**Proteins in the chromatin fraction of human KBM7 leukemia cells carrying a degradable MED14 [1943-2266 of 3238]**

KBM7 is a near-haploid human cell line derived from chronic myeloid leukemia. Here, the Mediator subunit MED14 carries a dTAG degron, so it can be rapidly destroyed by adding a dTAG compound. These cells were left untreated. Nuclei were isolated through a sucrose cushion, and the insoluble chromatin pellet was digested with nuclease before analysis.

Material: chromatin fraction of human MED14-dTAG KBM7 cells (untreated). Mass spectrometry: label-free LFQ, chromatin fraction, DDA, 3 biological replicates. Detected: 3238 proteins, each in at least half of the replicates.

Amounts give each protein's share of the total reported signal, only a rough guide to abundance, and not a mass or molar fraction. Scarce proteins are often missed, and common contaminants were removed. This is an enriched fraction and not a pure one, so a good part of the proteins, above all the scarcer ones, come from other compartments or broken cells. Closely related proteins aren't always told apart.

gene_name	abundance (ppm)	detected_in
EIF2B3	26	3/3
BOLA2	26	3/3
COPE	26	3/3
FECH	26	3/3
ARRB1	26	3/3
ZNF598	26	3/3
PARVB	25	3/3
PRCC	25	3/3
USF1	25	3/3
CCDC124	25	3/3
MAD1L1	25	3/3
HSPA4L	25	3/3
ACADVL	25	3/3
PRPS2	25	3/3
BRMS1	25	3/3
HDAC3	25	3/3
EIF3G	25	3/3
VPS26A	25	3/3
RBM12	25	3/3
NUP42	25	3/3
ARF4	25	3/3
EHD2	25	3/3
TBC1D10B	25	3/3
NELFA	25	3/3
HMBOX1	25	3/3
INTS9	25	3/3
GPX7	24	3/3
PDIA6	24	3/3
TTLL12	24	3/3
NDUFS6	24	3/3
CLN6	24	3/3
DRAP1	24	3/3
CUL5	24	3/3
ZNF830	24	3/3
SRP19	24	3/3
TUBGCP2	24	3/3
NFIC	24	3/3
SEC23A	24	3/3
LEO1	24	3/3
TACC1	24	3/3
RSBN1L	24	3/3
CNOT9	24	3/3
PRDX5	24	3/3
GTF2H1	24	3/3
TSFM	24	3/3
GSK3A	24	3/3
ACP1	24	3/3
BARD1	24	3/3
ANXA6	24	3/3
AFF4	24	3/3
GTF2E1	24	3/3
CAAP1	24	3/3
MSI2	24	3/3
CBLL1	24	3/3
WDR11	23	3/3
BTAF1	23	3/3
ZFC3H1	23	3/3
ERP44	23	3/3
PTGES2	23	3/3
INO80	23	3/3
TIMM23/TIMM23B	23	3/3
HM13	23	3/3
MMGT1	23	3/3
MED10	23	3/3
NSRP1	23	3/3
INTS6L	23	3/3
ARRB2	23	3/3
EIF2B5	23	3/3
ARFGAP2	23	3/3
GRSF1	23	3/3
ERG	23	3/3
RNMT	23	3/3
SPTY2D1	23	3/3
HLA-B	23	3/3
AFG2A	23	3/3
EZR	23	3/3
SETX	23	3/3
GTPBP1	23	3/3
PYCR2	23	3/3
NDUFA11	23	3/3
DR1	23	2/3
TBL1X	23	3/3
NDUFS8	23	3/3
GTF2B	22	3/3
ATP6V1H	22	3/3
MAP1S	22	3/3
UIMC1	22	3/3
MRPL22	22	3/3
UQCRFS1/UQCRFS1P1	22	3/3
IPO4	22	3/3
BRCC3	22	3/3
LMAN2	22	3/3
CC2D1A	22	3/3
RBFOX2	22	3/3
SACM1L	22	3/3
YWHAH	22	3/3
ABCB7	22	3/3
MRPL49	22	3/3
RNGTT	22	3/3
SLC4A1AP	22	3/3
SRSF8	22	3/3
TMX2	22	3/3
MIS18A	22	3/3
BIRC6	22	2/3
MRPL1	22	3/3
FNBP4	22	3/3
C1orf174	22	3/3
SLC25A24	22	3/3
AP1G1	22	3/3
SP140L	22	3/3
RECQL5	22	3/3
MYO1B	22	3/3
ACADM	22	3/3
PSMA4	22	3/3
ZNF512B	22	3/3
EXOC8	22	3/3
POLR2J/POLR2J3/POLR2J2	21	3/3
BMI1	21	3/3
PMS1	21	3/3
RAP1B/RAP1BL	21	3/3
KDM3A	21	3/3
NDUFA3	21	3/3
DNAJC17	21	3/3
SLAIN2	21	3/3
RHOG	21	3/3
MAP2K1	21	3/3
DCUN1D1	21	3/3
L3MBTL3	21	3/3
EMC6	21	3/3
TFRC	21	3/3
LSG1	21	3/3
XRN1	21	3/3
ROMO1	21	3/3
ADRM1	21	3/3
KIF11	21	3/3
NMNAT1	21	3/3
RCOR3	21	3/3
SGF29	21	3/3
NAA40	21	3/3
ZNF143	21	3/3
NFATC1	21	3/3
GFI1	21	3/3
GARS1	21	3/3
PRIM1	21	3/3
MRPS35	21	3/3
NRM	21	3/3
ARIH1	21	3/3
MYO1G	21	3/3
ZBTB11	21	3/3
MED30	20	3/3
EMC7	20	3/3
UBQLN4	20	3/3
CDK13	20	3/3
RBM4B	20	3/3
PMS2	20	3/3
ARHGDIA	20	3/3
FOXRED1	20	3/3
PTCD3	20	3/3
TCF12	20	3/3
ZNF217	20	3/3
GTF2E2	20	3/3
MRPS22	20	3/3
ADH5	20	3/3
POLR2I	20	3/3
GPD2	20	3/3
QRICH1	20	3/3
CACTIN	20	3/3
TKT	20	3/3
GALNT2	20	3/3
MEF2D	20	3/3
TAOK1	20	3/3
DIAPH3	20	3/3
GK/GK3	20	3/3
SMARCAD1	20	3/3
RCC1L	20	3/3
MAD2L1	20	2/3
AGPAT5	20	3/3
MED31	20	3/3
VRK2	20	3/3
ARPC5L	20	3/3
CMPK2	20	3/3
BAIAP2	20	3/3
LCP1	19	3/3
ESYT2	19	3/3
ATP6V1C1	19	3/3
ZNF654	19	2/3
RBMXL1	19	3/3
EMSY	19	3/3
NMT1	19	3/3
MED22	19	2/3
DPM1	19	3/3
GLS	19	3/3
POLD1	19	3/3
FSAF1	19	3/3
ELF2	19	3/3
TAF1/TAF1L	19	3/3
NDC80	19	3/3
GRHPR	19	3/3
PRSS57	19	3/3
ESCO2	19	3/3
BBX	19	3/3
ZCCHC9	19	3/3
EIF4E	19	3/3
CRAT	19	3/3
MTPN	19	3/3
MPC2	19	3/3
DNAJC19	19	3/3
AASDHPPT	18	3/3
ZNF121	18	3/3
MMTAG2	18	3/3
ATAD1	18	3/3
ZNF106	18	3/3
CHORDC1	18	3/3
NDUFAF4	18	3/3
MYCBP	18	3/3
TRIM27	18	3/3
LRRC47	18	3/3
MEF2C	18	3/3
DNM1L	18	3/3
GTF2F2	18	3/3
ADNP2	18	3/3
SKI	18	3/3
MRPS27	18	3/3
POLA2	18	3/3
QSER1	18	3/3
KCNAB2	18	3/3
KDM5B	18	3/3
HNRNPLL	18	3/3
HSDL2	18	3/3
CDK7	18	3/3
TRIM22	18	3/3
CSTF2T	18	3/3
EIF2B2	18	3/3
CLK3	18	3/3
SBDS	18	3/3
PCGF5	18	3/3
NFYC	18	3/3
APRT	18	3/3
ADSL	18	3/3
RAP2B/RAP2A	17	3/3
TMED2	17	3/3
JUND	17	3/3
GPX1	17	3/3
PPP4C	17	3/3
PICALM	17	3/3
SHCBP1	17	3/3
NELFE	17	3/3
HK1	17	3/3
ATP6V0D1	17	3/3
DAP3	17	3/3
MRPS17	17	3/3
MSL1	17	3/3
SCP2	17	3/3
ITM2A	17	3/3
UBN1	17	3/3
CUTC	17	3/3
MRPS26	17	3/3
HPRT1	17	3/3
ADK	17	3/3
WDFY4	17	3/3
TYMS	17	3/3
GATA2	17	3/3
FBXO28	17	3/3
KANSL3	17	3/3
RPP40	17	3/3
WARS1	17	3/3
LGALS9	17	3/3
AKAP13	17	3/3
PPP2R5C	17	3/3
MRPS18B	17	3/3
MAP7	17	3/3
JAGN1	17	3/3
PCGF6	17	3/3
IDH3G	17	3/3
POP4	17	3/3
ASPH	17	3/3
CLTA	17	3/3
SPIN4	17	3/3
CYB5R1	16	3/3
GLRX3	16	3/3
ALDH9A1	16	3/3
UBE2E2	16	3/3
SNX5	16	3/3
PIP4K2B	16	3/3
C18orf21	16	3/3
WDR70	16	3/3
AGTPBP1	16	3/3
VPS33A	16	3/3
HSPA4	16	3/3
ASCC3	16	3/3
ZNF865	16	2/3
NSF	16	3/3
BRD1	16	3/3
PSMD14	16	3/3
BAG2	16	3/3
HS2ST1	16	3/3
CLASP2	16	3/3
TNPO3	16	3/3
ASXL1	16	3/3
MT-CO3	16	3/3
MRPL18	16	3/3
AP2S1	16	3/3
MRPL37	16	3/3
GTF2H4	16	3/3
IKBIP	16	3/3
NDUFS5	16	2/3
ZNF593	16	3/3
PMF1	16	3/3
MRPS15	16	3/3
SPI1	16	3/3
VRK3	16	3/3
SIN3B	16	3/3
REEP4	16	3/3
PPP1R7	16	3/3
BSG	16	3/3
APOOL	16	3/3
VPS39	16	3/3
SNX2	16	3/3
PAFAH1B2	16	3/3
TEFM	16	2/3
RTCA	16	3/3
BAP1	16	3/3
AIP	16	3/3
MMS22L	16	3/3